# Drosophila melanogaster Mettl1 tRNA (guanine-N(7)-)-methyltransferase [O77263]

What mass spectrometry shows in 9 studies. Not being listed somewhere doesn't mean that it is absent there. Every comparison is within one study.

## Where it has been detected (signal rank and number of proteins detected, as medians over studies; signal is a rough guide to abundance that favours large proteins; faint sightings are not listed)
S2R+ cells  #1200 of 4200 (1 study)
S2 cells  #900 of 1400 (1 study)
S2 cells (Drosophila melanogaster with Cricket paralysis virus)  #900 of 1400 (1 study)
prepupa  #3700 of 6900 (1 study)
larva  #3300 of 5000 (1 study)
head  #3800 of 5800 (2 studies, 3300 to 4200)

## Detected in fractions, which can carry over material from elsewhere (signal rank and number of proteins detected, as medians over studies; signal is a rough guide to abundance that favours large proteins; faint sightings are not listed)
L2-4 cells, chromatin  #590 of 3400 (1 study)
L2-4 cells, cytoplasm  #930 of 3300 (1 study)

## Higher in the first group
P. entomophila infection (16 h) vs uninfected — dissected guts of adult female Drosophila melanogaster — 1.6-fold (n=5)

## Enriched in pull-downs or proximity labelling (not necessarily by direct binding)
GFP-Muskelin pull-down vs non-transgenic control pull-down — anti-GFP pull-downs from 0-2 hour old Drosophila melanogaster embryos — quantified only in GFP-Muskelin (n=2)
formaldehyde crosslinked vs non-crosslinked — oligo-dT polyA+ RNA pull-downs from Drosophila S2 cells — quantified only in FA (n=3)